== PF3D7_1365900, Ubiquitin-60S ribosomal protein L40 in Plasmodium falciparum ==

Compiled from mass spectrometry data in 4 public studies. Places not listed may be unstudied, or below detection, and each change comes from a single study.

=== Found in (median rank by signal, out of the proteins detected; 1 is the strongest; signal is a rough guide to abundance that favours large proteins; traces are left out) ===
gametocytes  #29 of 4300 (1 study)
cultured cells  #56 of 3800 (2 studies, 53 to 60)

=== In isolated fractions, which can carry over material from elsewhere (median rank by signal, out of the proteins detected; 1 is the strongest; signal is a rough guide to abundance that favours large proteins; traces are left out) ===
gametocytes, 45-60% sucrose fraction  #73 of 1700 (1 study)
gametocytes, 25-35% sucrose fraction  #81 of 1600 (1 study)
gametocytes, 35-45% sucrose fraction  #85 of 1700 (1 study)

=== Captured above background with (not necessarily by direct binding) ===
GFP-trap pull-downs from nuclear extract of mixed-stage asexual Plasmodium falciparum 3D7 parasites; PF3D7_1451200-GFP pull-down vs control beads: 2.9× (n=4)